Protein content of human putamen from juvenile Huntington's disease and control brains [1-314 of 3771]

Post-mortem putamen, part of the striatum, was taken from people with juvenile Huntington's disease and from age-matched controls, and its proteins were identified by label-free tandem mass spectrometry. Juvenile Huntington's disease is the early-onset form of the inherited disorder caused by an expanded CAG repeat in the huntingtin gene, and the striatum is the brain region hit earliest and hardest. The disease and control samples are pooled here to describe what the tissue contains.

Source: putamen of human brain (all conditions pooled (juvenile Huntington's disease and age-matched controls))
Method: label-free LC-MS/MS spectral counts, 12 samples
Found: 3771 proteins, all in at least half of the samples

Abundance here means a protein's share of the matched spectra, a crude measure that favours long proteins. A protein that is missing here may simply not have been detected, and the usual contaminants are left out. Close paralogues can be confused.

PLEC, Plectin [Q15149]: 0.93%
DYNC1H1, Cytoplasmic dynein 1 heavy chain 1 [Q14204]: 0.93%
TUBB, Tubulin beta chain [P07437]: 0.6%
MAP1B, Microtubule-associated protein 1B [P46821]: 0.59%
GAPDH, Glyceraldehyde-3-phosphate dehydrogenase [P04406]: 0.53%
CLTC, Clathrin heavy chain 1 [Q00610]: 0.51%
CKB, Creatine kinase B-type [P12277]: 0.49%
HBA1, Hemoglobin subunit alpha [P69905]: 0.44%
TUBA1C, Tubulin alpha-1C chain [Q9BQE3]: 0.43%
PKM, Pyruvate kinase PKM [P14618]: 0.41%
CNP, 2',3'-cyclic-nucleotide 3'-phosphodiesterase [P09543]: 0.39%
ENO1, Alpha-enolase [P06733]: 0.37%
ATP5F1B, ATP synthase F(1) complex subunit beta, mitochondrial [P06576]: 0.34%
MAP2, Microtubule-associated protein 2 [P11137]: 0.34%
NEFL, Neurofilament light polypeptide [P07196]: 0.33%
ALDOA, Fructose-bisphosphate aldolase A [P04075]: 0.32%
STXBP1, Syntaxin-binding protein 1 [A0A1B0GTP9]: 0.32%
ATP5F1A, ATP synthase F(1) complex subunit alpha, mitochondrial [P25705]: 0.32%
HSP90AA1, Heat shock protein HSP 90-alpha [P07900]: 0.3%
TUBB2A, Tubulin beta-2A chain [Q13885]: 0.29%
HBB, Hemoglobin subunit beta [P68871]: 0.27%
GDI1, Rab GDP dissociation inhibitor alpha [P31150]: 0.27%
HK1, Hexokinase-1 [P19367]: 0.27%
HSPD1, 60 kDa heat shock protein, mitochondrial [P10809]: 0.26%
ACO2, Aconitate hydratase, mitochondrial [Q99798]: 0.26%
MYH9, Myosin-9 [P35579]: 0.26%
AHNAK, Neuroblast differentiation-associated protein AHNAK [Q09666]: 0.26%
MYH10, Myosin-10 [P35580]: 0.26%
ACTN4, Alpha-actinin-4 [O43707]: 0.24%
CNTN1, Contactin-1 [Q12860]: 0.24%
PYGB, Glycogen phosphorylase, brain form [P11216]: 0.24%
NSF, Vesicle-fusing ATPase [P46459]: 0.23%
SYN1, Synapsin-1 [P17600]: 0.23%
ATP1A1, Sodium/potassium-transporting ATPase subunit alpha-1 [P05023]: 0.23%
VCP, Transitional endoplasmic reticulum ATPase [P55072]: 0.22%
PGK1, Phosphoglycerate kinase 1 [P00558]: 0.22%
GLUD1, Glutamate dehydrogenase 1, mitochondrial [P00367]: 0.22%
ENO2, Gamma-enolase [P09104]: 0.22%
ALDOC, Fructose-bisphosphate aldolase C [P09972]: 0.22%
MAP6, Microtubule-associated protein 6 [Q96JE9]: 0.22%
NFASC, Neurofascin [X6RKN2]: 0.22%
AKAP12, A-kinase anchor protein 12 [Q02952]: 0.21%
UBA1, Ubiquitin-like modifier-activating enzyme 1 [P22314]: 0.21%
ATP6V1A, V-type proton ATPase catalytic subunit A [P38606]: 0.21%
GSN, Gelsolin [P06396]: 0.21%
TNR, Tenascin-R [Q92752]: 0.2%
RTN4, Reticulon-4 [Q9NQC3]: 0.19%
ATP2B1, Plasma membrane calcium-transporting ATPase 1 [P20020]: 0.18%
DPYSL5, Dihydropyrimidinase-related protein 5 [Q9BPU6]: 0.18%
CNTNAP1, Contactin-associated protein 1 [P78357]: 0.18%
HSPA4, Heat shock 70 kDa protein 4 [P34932]: 0.18%
CRMP1, Dihydropyrimidinase-related protein 1 [Q14194]: 0.18%
NPEPPS, Puromycin-sensitive aminopeptidase [P55786]: 0.18%
SPTBN2, Spectrin beta chain, non-erythrocytic 2 [O15020]: 0.18%
NEFH, Neurofilament heavy polypeptide [P12036]: 0.18%
DCTN1, Dynactin subunit 1 [Q14203]: 0.18%
DPYSL3, Dihydropyrimidinase-related protein 3 [Q14195]: 0.17%
UCHL1, Ubiquitin carboxyl-terminal hydrolase isozyme L1 [P09936]: 0.17%
VIM, Vimentin [P08670]: 0.17%
TLN1, Talin-1 [Q9Y490]: 0.17%
YWHAZ, 14-3-3 protein zeta/delta [P63104]: 0.17%
CNDP2, Cytosolic non-specific dipeptidase [Q96KP4]: 0.17%
CRYAB, Alpha-crystallin B chain [P02511]: 0.17%
GNAO1, Guanine nucleotide-binding protein G(o) subunit alpha [P09471]: 0.17%
HSPA1A/HSPA1B, Heat shock 70 kDa protein 1A [P0DMV8]: 0.17%
YWHAE, 14-3-3 protein epsilon [P62258]: 0.17%
ACTN1, Alpha-actinin-1 [P12814]: 0.17%
DST, Dystonin [F6QMI7]: 0.17%
INA, Alpha-internexin [Q16352]: 0.17%
GOT1, Aspartate aminotransferase, cytoplasmic [P17174]: 0.17%
HSPH1, Heat shock protein 105 kDa [Q92598]: 0.17%
HSPA9, Stress-70 protein, mitochondrial [P38646]: 0.16%
PGAM1, Phosphoglycerate mutase 1 [P18669]: 0.16%
PPP2R1A, Serine/threonine-protein phosphatase 2A 65 kDa regulatory subunit A alpha isoform [P30153]: 0.16%
OPA1, Dynamin-like GTPase OPA1, mitochondrial [O60313]: 0.16%
HSPA12A, Heat shock 70 kDa protein 12A [O43301]: 0.16%
A2M, Alpha-2-macroglobulin [P01023]: 0.16%
BSN, Protein bassoon [Q9UPA5]: 0.15%
GOT2, Aspartate aminotransferase, mitochondrial [P00505]: 0.15%
PEBP1, Phosphatidylethanolamine-binding protein 1 [P30086]: 0.15%
MDH2, Malate dehydrogenase, mitochondrial [P40926]: 0.15%
PFKM, ATP-dependent 6-phosphofructokinase, muscle type [P08237]: 0.15%
LDHB, L-lactate dehydrogenase B chain [P07195]: 0.15%
NNT, NAD(P) transhydrogenase, mitochondrial [Q13423]: 0.15%
LDHA, L-lactate dehydrogenase A chain [P00338]: 0.15%
BCAN, Brevican core protein [Q96GW7]: 0.14%
PPIA, Peptidyl-prolyl cis-trans isomerase A [P62937]: 0.14%
SNAP25, Synaptosomal-associated protein 25 [P60880]: 0.14%
HSPA5, Endoplasmic reticulum chaperone BiP [P11021]: 0.14%
MAPK1, Mitogen-activated protein kinase 1 [P28482]: 0.14%
CKMT1A, Creatine kinase U-type, mitochondrial [P12532]: 0.14%
CANX, Calnexin [P27824]: 0.14%
PRDX6, Peroxiredoxin-6 [P30041]: 0.14%
PFKP, ATP-dependent 6-phosphofructokinase, platelet type [Q01813]: 0.14%
HADHA, Trifunctional enzyme subunit alpha, mitochondrial [P40939]: 0.14%
PLCB1, 1-phosphatidylinositol 4,5-bisphosphate phosphodiesterase beta-1 [Q9NQ66]: 0.14%
UQCRC1, Cytochrome b-c1 complex subunit 1, mitochondrial [P31930]: 0.14%
SIRT2, NAD-dependent protein deacetylase sirtuin-2 [Q8IXJ6]: 0.14%
HSP90AB1, Heat shock protein HSP 90-beta [P08238]: 0.14%
SLC25A6, ADP/ATP translocase 3 [P12236]: 0.14%
FSCN1, Fascin [Q16658]: 0.14%
CBR1, Carbonyl reductase [NADPH] 1 [P16152]: 0.14%
ABAT, 4-aminobutyrate aminotransferase, mitochondrial [P80404]: 0.14%
HSP90B1, Endoplasmin [P14625]: 0.14%
BIN1, Myc box-dependent-interacting protein 1 [O00499]: 0.14%
ATP6V1B2, V-type proton ATPase subunit B, brain isoform [P21281]: 0.14%
TUBB4B, Tubulin beta-4B chain [P68371]: 0.14%
DNM1L, Dynamin-1-like protein [O00429]: 0.14%
TUFM, Elongation factor Tu, mitochondrial [P49411]: 0.13%
IDH2, Isocitrate dehydrogenase [NADP], mitochondrial [P48735]: 0.13%
PACSIN1, Protein kinase C and casein kinase substrate in neurons protein 1 [Q9BY11]: 0.13%
L1CAM, Neural cell adhesion molecule L1 [P32004]: 0.13%
DDAH1, N(G),N(G)-dimethylarginine dimethylaminohydrolase 1 [O94760]: 0.13%
EEF2, Elongation factor 2 [P13639]: 0.13%
PDIA3, Protein disulfide-isomerase A3 [P30101]: 0.13%
EZR, Ezrin [P15311]: 0.13%
TUBB4A, Tubulin beta-4A chain [P04350]: 0.13%
SYT1, Synaptotagmin-1 [P21579]: 0.13%
AP2A1, AP-2 complex subunit alpha-1 [O95782]: 0.13%
ALDH7A1, Alpha-aminoadipic semialdehyde dehydrogenase [P49419]: 0.13%
EHD3, EH domain-containing protein 3 [Q9NZN3]: 0.13%
TPI1, Triosephosphate isomerase [P60174]: 0.13%
ATP6V0A1, V-type proton ATPase 116 kDa subunit a 1 [Q93050]: 0.13%
NAPB, Beta-soluble NSF attachment protein [Q9H115]: 0.13%
UQCRC2, Cytochrome b-c1 complex subunit 2, mitochondrial [P22695]: 0.13%
PARK7, Parkinson disease protein 7 [Q99497]: 0.13%
C3, Complement C3 [P01024]: 0.13%
STIP1, Stress-induced-phosphoprotein 1 [P31948]: 0.12%
SLC25A12, Electrogenic aspartate/glutamate antiporter SLC25A12, mitochondrial [O75746]: 0.12%
ALB, Albumin [P02768]: 0.12%
TOMM70, Mitochondrial import receptor subunit TOM70 [O94826]: 0.12%
SEPTIN7, Septin-7 [Q16181]: 0.12%
PYGM, Glycogen phosphorylase, muscle form [P11217]: 0.12%
CADPS, Calcium-dependent secretion activator 1 [Q9ULU8]: 0.12%
USP5, Ubiquitin carboxyl-terminal hydrolase 5 [P45974]: 0.12%
EEF1A1, Elongation factor 1-alpha 1 [P68104]: 0.12%
GAP43, Neuromodulin [P17677]: 0.12%
NCDN, Neurochondrin [Q9UBB6]: 0.12%
MDH1, Malate dehydrogenase, cytoplasmic [P40925]: 0.12%
CTNNA2, Catenin alpha-2 [P26232]: 0.12%
ADD2, Beta-adducin [P35612]: 0.12%
MAPT, Microtubule-associated protein tau [P10636]: 0.12%
QDPR, Dihydropteridine reductase [P09417]: 0.12%
WDR1, WD repeat-containing protein 1 [O75083]: 0.12%
GNB1, Guanine nucleotide-binding protein G(I)/G(S)/G(T) subunit beta-1 [P62873]: 0.12%
GLS, Glutaminase kidney isoform, mitochondrial [O94925]: 0.12%
ALDH1A1, Aldehyde dehydrogenase 1A1 [P00352]: 0.12%
FH, Fumarate hydratase, mitochondrial [P07954]: 0.12%
IGSF8, Immunoglobulin superfamily member 8 [Q969P0]: 0.12%
GDA, Guanine deaminase [Q9Y2T3]: 0.12%
ATP1B1, Sodium/potassium-transporting ATPase subunit beta-1 [P05026]: 0.12%
CALM1/CALM2/CALM3, Calmodulin-1 [P0DP23]: 0.12%
CCT2, T-complex protein 1 subunit beta [P78371]: 0.12%
CAP1, Adenylyl cyclase-associated protein 1 [Q01518]: 0.11%
ALDH6A1, Methylmalonate-semialdehyde/malonate-semialdehyde dehydrogenase [acylating], mitochondrial [Q02252]: 0.11%
RTN1, Reticulon-1 [Q16799]: 0.11%
DPYSL4, Dihydropyrimidinase-related protein 4 [O14531]: 0.11%
RAP1GDS1, Rap1 GTPase-GDP dissociation stimulator 1 [P52306]: 0.11%
GNAI2, Guanine nucleotide-binding protein G(i) subunit alpha-2 [P04899]: 0.11%
AARS1, Alanine--tRNA ligase, cytoplasmic [P49588]: 0.11%
SCRN1, Secernin-1 [Q12765]: 0.11%
ACTN2, Alpha-actinin-2 [P35609]: 0.11%
ACLY, ATP-citrate synthase [P53396]: 0.11%
TF, Serotransferrin [P02787]: 0.11%
VPS35, Vacuolar protein sorting-associated protein 35 [Q96QK1]: 0.11%
SIRPA, Tyrosine-protein phosphatase non-receptor type substrate 1 [P78324]: 0.11%
AP2M1, AP-2 complex subunit mu [Q96CW1]: 0.11%
AMPH, Amphiphysin [P49418]: 0.11%
CTNNB1, Catenin beta-1 [P35222]: 0.11%
PRKCB, Protein kinase C beta type [P05771]: 0.11%
MAOB, Amine oxidase [flavin-containing] B [P27338]: 0.11%
CCT8, T-complex protein 1 subunit theta [P50990]: 0.11%
STX1B, Syntaxin-1B [P61266]: 0.11%
CAMK2A, Calcium/calmodulin-dependent protein kinase type II subunit alpha [Q9UQM7]: 0.11%
DLG4, Disks large homolog 4 [P78352]: 0.11%
YWHAG, 14-3-3 protein gamma [P61981]: 0.11%
PRKCG, Protein kinase C gamma type [P05129]: 0.11%
TCP1, T-complex protein 1 subunit alpha [P17987]: 0.11%
ATIC, Bifunctional purine biosynthesis protein ATIC [P31939]: 0.11%
ALDH2, Aldehyde dehydrogenase, mitochondrial [P05091]: 0.11%
NCKAP1, Nck-associated protein 1 [Q9Y2A7]: 0.11%
MYO18A, Unconventional myosin-XVIIIa [Q92614]: 0.11%
VDAC1, Non-selective voltage-gated ion channel VDAC1 [P21796]: 0.1%
MAG, Myelin-associated glycoprotein [P20916]: 0.1%
CCT4, T-complex protein 1 subunit delta [P50991]: 0.1%
HSPA2, Heat shock-related 70 kDa protein 2 [P54652]: 0.1%
PFKL, ATP-dependent 6-phosphofructokinase, liver type [P17858]: 0.1%
CA2, Carbonic anhydrase 2 [P00918]: 0.1%
PC, Pyruvate carboxylase, mitochondrial [P11498]: 0.1%
CALR, Calreticulin [P27797]: 0.1%
GPD2, Glycerol-3-phosphate dehydrogenase, mitochondrial [P43304]: 0.1%
PRDX1, Peroxiredoxin-1 [Q06830]: 0.1%
DCLK1, Serine/threonine-protein kinase DCLK1 [O15075]: 0.1%
BASP1, Brain acid soluble protein 1 [P80723]: 0.1%
ALDH4A1, Delta-1-pyrroline-5-carboxylate dehydrogenase, mitochondrial [P30038]: 0.1%
ANXA6, Annexin A6 [P08133]: 0.1%
NCAM2, Neural cell adhesion molecule 2 [O15394]: 0.1%
GANAB, Neutral alpha-glucosidase AB [Q14697]: 0.1%
PADI2, Protein-arginine deiminase type-2 [Q9Y2J8]: 0.1%
CCT5, T-complex protein 1 subunit epsilon [P48643]: 0.1%
ATP2B2, Plasma membrane calcium-transporting ATPase 2 [Q01814]: 0.1%
PHGDH, D-3-phosphoglycerate dehydrogenase [O43175]: 0.1%
PGM1, Phosphoglucomutase-1 [P36871]: 0.099%
PDCD6IP, Programmed cell death 6-interacting protein [Q8WUM4]: 0.099%
HADHB, Trifunctional enzyme subunit beta, mitochondrial [P55084]: 0.099%
HNRNPA2B1, Heterogeneous nuclear ribonucleoproteins A2/B1 [P22626]: 0.099%
PPP3CA, Protein phosphatase 3 catalytic subunit alpha [Q08209]: 0.098%
FTH1, Ferritin heavy chain [P02794]: 0.098%
DCTN2, Dynactin subunit 2 [Q13561]: 0.097%
GDI2, Rab GDP dissociation inhibitor beta [P50395]: 0.097%
NDRG2, Protein NDRG2 [Q9UN36]: 0.097%
SLC1A2, Excitatory amino acid transporter 2 [P43004]: 0.097%
CS, Citrate synthase, mitochondrial [O75390]: 0.097%
KIF21A, Kinesin-like protein KIF21A [Q7Z4S6]: 0.097%
MOG, Myelin-oligodendrocyte glycoprotein [Q16653]: 0.096%
SELENBP1, Methanethiol oxidase [Q13228]: 0.096%
PCMT1, Protein-L-isoaspartate O-methyltransferase [H7BY58]: 0.095%
DLD, Dihydrolipoyl dehydrogenase, mitochondrial [P09622]: 0.095%
SEPTIN11, Septin-11 [Q9NVA2]: 0.095%
ALDH9A1, 4-trimethylaminobutyraldehyde dehydrogenase [P49189]: 0.094%
ATP6V1C1, V-type proton ATPase subunit C 1 [P21283]: 0.094%
SEPTIN2, Septin-2 [Q15019]: 0.093%
NDUFV1, NADH dehydrogenase [ubiquinone] flavoprotein 1, mitochondrial [P49821]: 0.093%
SNAP91, Clathrin coat assembly protein AP180 [O60641]: 0.093%
PSAT1, Phosphoserine aminotransferase [Q9Y617]: 0.091%
SOD2, Superoxide dismutase [Mn], mitochondrial [P04179]: 0.091%
PTPN11, Tyrosine-protein phosphatase non-receptor type 11 [Q06124]: 0.091%
AKR1B1, Aldo-keto reductase family 1 member B1 [P15121]: 0.09%
CKAP5, Cytoskeleton-associated protein 5 [Q14008]: 0.09%
PSMD2, 26S proteasome non-ATPase regulatory subunit 2 [Q13200]: 0.089%
PLP1, Myelin proteolipid protein [P60201]: 0.089%
ATL1, Atlastin-1 [Q8WXF7]: 0.089%
NDUFS2, NADH dehydrogenase [ubiquinone] iron-sulfur protein 2, mitochondrial [O75306]: 0.089%
ACAT1, Acetyl-CoA acetyltransferase, mitochondrial [P24752]: 0.088%
VAT1, Synaptic vesicle membrane protein VAT-1 homolog [Q99536]: 0.088%
PDE2A, cGMP-dependent 3',5'-cyclic phosphodiesterase [O00408]: 0.088%
MARCKS, Myristoylated alanine-rich C-kinase substrate [P29966]: 0.088%
PTPRZ1, Receptor-type tyrosine-protein phosphatase zeta [P23471]: 0.087%
SH3GL2, Endophilin-A1 [Q99962]: 0.087%
LAP3, Cytosol aminopeptidase [P28838]: 0.087%
ADD3, Gamma-adducin [Q9UEY8]: 0.087%
ARF1, ADP-ribosylation factor 1 [P84077]: 0.087%
SUCLA2, Succinate--CoA ligase [ADP-forming] subunit beta, mitochondrial [Q9P2R7]: 0.087%
CCT7, T-complex protein 1 subunit eta [Q99832]: 0.086%
KBTBD11, Kelch repeat and BTB domain-containing protein 11 [O94819]: 0.086%
SLC25A11, Mitochondrial 2-oxoglutarate/malate carrier protein [Q02978]: 0.086%
CACNA2D1, Voltage-dependent calcium channel subunit alpha-2/delta-1 [P54289]: 0.085%
PDHB, Pyruvate dehydrogenase E1 component subunit beta, mitochondrial [P11177]: 0.085%
BCAS1, Breast carcinoma-amplified sequence 1 [H0Y542]: 0.085%
PPA1, Inorganic pyrophosphatase [Q15181]: 0.085%
PGM2L1, Glucose 1,6-bisphosphate synthase [Q6PCE3]: 0.085%
LTA4H, Leukotriene A-4 hydrolase [P09960]: 0.084%
TALDO1, Transaldolase [P37837]: 0.083%
RTN3, Reticulon-3 [O95197]: 0.083%
ANXA5, Annexin A5 [P08758]: 0.082%
SEPTIN9, Septin-9 [Q9UHD8]: 0.082%
SLC3A2, Amino acid transporter heavy chain SLC3A2 [P08195]: 0.082%
GRHPR, Glyoxylate reductase/hydroxypyruvate reductase [Q9UBQ7]: 0.082%
CLIC4, Chloride intracellular channel protein 4 [Q9Y696]: 0.082%
CADM3, Cell adhesion molecule 3 [Q8N126]: 0.081%
ANXA2, Annexin A2 [P07355]: 0.081%
CYB5R3, NADH-cytochrome b5 reductase 3 [P00387]: 0.081%
NDUFA9, NADH dehydrogenase [ubiquinone] 1 alpha subcomplex subunit 9, mitochondrial [Q16795]: 0.08%
OLA1, Obg-like ATPase 1 [Q9NTK5]: 0.08%
ANK3, Ankyrin-3 [Q12955]: 0.08%
IPO5, Importin-5 [O00410]: 0.08%
VCL, Vinculin [P18206]: 0.08%
GLUL, Glutamine synthetase [P15104]: 0.08%
ALDH1L1, Cytosolic 10-formyltetrahydrofolate dehydrogenase [O75891]: 0.079%
ATP5PO, ATP synthase peripheral stalk subunit OSCP, mitochondrial [P48047]: 0.079%
NCAM1, Neural cell adhesion molecule 1 [A0A0D9SF30]: 0.079%
LETM1, Mitochondrial proton/calcium exchanger protein [O95202]: 0.078%
CYRIB, CYFIP-related Rac1 interactor B [Q9NUQ9]: 0.078%
HNRNPK, Heterogeneous nuclear ribonucleoprotein K [P61978]: 0.078%
YARS1, Tyrosine--tRNA ligase, cytoplasmic [P54577]: 0.078%
SLC1A3, Excitatory amino acid transporter 1 [P43003]: 0.077%
MAPRE2, Microtubule-associated protein RP/EB family member 2 [Q15555]: 0.077%
MTHFD1, C-1-tetrahydrofolate synthase, cytoplasmic [P11586]: 0.077%
ARHGDIA, Rho GDP-dissociation inhibitor 1 [P52565]: 0.076%
HSPG2, Basement membrane-specific heparan sulfate proteoglycan core protein [P98160]: 0.076%
ACTR2, Actin-related protein 2 [P61160]: 0.076%
ATP2B4, Plasma membrane calcium-transporting ATPase 4 [P23634]: 0.076%
P4HB, Protein disulfide-isomerase [P07237]: 0.076%
SOD1, Superoxide dismutase [Cu-Zn] [P00441]: 0.076%
CAMKV, CaM kinase-like vesicle-associated protein [Q8NCB2]: 0.076%
GSTP1, Glutathione S-transferase P [P09211]: 0.075%
LRPPRC, Leucine-rich PPR motif-containing protein, mitochondrial [P42704]: 0.075%
AHNAK2, Protein AHNAK2 [Q8IVF2]: 0.075%
RPH3A, Rabphilin-3A [Q9Y2J0]: 0.075%
DNAJC6, Auxilin [O75061]: 0.075%
IDH3A, Isocitrate dehydrogenase [NAD] subunit alpha, mitochondrial [P50213]: 0.074%
AP3B2, AP-3 complex subunit beta-2 [Q13367]: 0.074%
PHYHIPL, Phytanoyl-CoA hydroxylase-interacting protein-like [Q96FC7]: 0.074%
MSN, Moesin [P26038]: 0.074%
STX1A, Syntaxin-1A [Q16623]: 0.074%
OGDHL, 2-oxoglutarate dehydrogenase-like, mitochondrial [Q9ULD0]: 0.074%
CA1, Carbonic anhydrase 1 [P00915]: 0.074%
FLNC, Filamin-C [Q14315]: 0.073%
PDHA1, Pyruvate dehydrogenase E1 component subunit alpha, somatic form, mitochondrial [P08559]: 0.073%
PRDX2, Peroxiredoxin-2 [P32119]: 0.073%
PLCD1, 1-phosphatidylinositol 4,5-bisphosphate phosphodiesterase delta-1 [P51178]: 0.073%
AHCYL1, S-adenosylhomocysteine hydrolase-like protein 1 [O43865]: 0.073%
NHERF1, Na(+)/H(+) exchange regulatory cofactor NHE-RF1 [O14745]: 0.073%
ANLN, Anillin [Q9NQW6]: 0.073%
NCAN, Neurocan core protein [O14594]: 0.073%
OXCT1, Succinyl-CoA:3-ketoacid coenzyme A transferase 1, mitochondrial [P55809]: 0.073%
VDAC3, Non-selective voltage-gated ion channel VDAC3 [Q9Y277]: 0.072%
PALM, Paralemmin-1 [O75781]: 0.072%
ACOT7, Cytosolic acyl coenzyme A thioester hydrolase [O00154]: 0.072%
CAMK2B, Calcium/calmodulin-dependent protein kinase type II subunit beta [Q13554]: 0.072%
ALDH5A1, Succinate-semialdehyde dehydrogenase, mitochondrial [P51649]: 0.072%
IGHG1, Immunoglobulin heavy constant gamma 1 [P01857]: 0.072%
VAT1L, Synaptic vesicle membrane protein VAT-1 homolog-like [Q9HCJ6]: 0.072%
LLGL1, Lethal(2) giant larvae protein homolog 1 [Q15334]: 0.072%

Values are each protein's share of all spectral counts, not absolute amounts. Neuronal and glial proteins rank near the top, including tubulins, MAP1B, MAP2, neurofilament light chain, synapsin-1 and the myelin enzyme CNP, together with glycolytic enzymes and brain creatine kinase. Spectral counting favours very large proteins, which partly explains why plectin and dynein heavy chain rank so high. Hemoglobin subunits come from blood retained in the tissue.